## ETFDH (Electron transfer flavoprotein-ubiquinone oxidoreductase), Oryctolagus cuniculus [U3KM78]

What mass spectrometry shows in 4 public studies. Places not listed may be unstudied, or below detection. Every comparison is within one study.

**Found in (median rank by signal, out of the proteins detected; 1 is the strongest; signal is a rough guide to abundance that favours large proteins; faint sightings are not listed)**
• heart left ventricle — rank 170 of 4300 (1 study)
• liver — rank 160 of 800 (3 studies, 160 to 510)
• liver (Oryctolagus cuniculus with Rabbit haemorrhagic disease virus) — rank 380 of 1200 (1 study)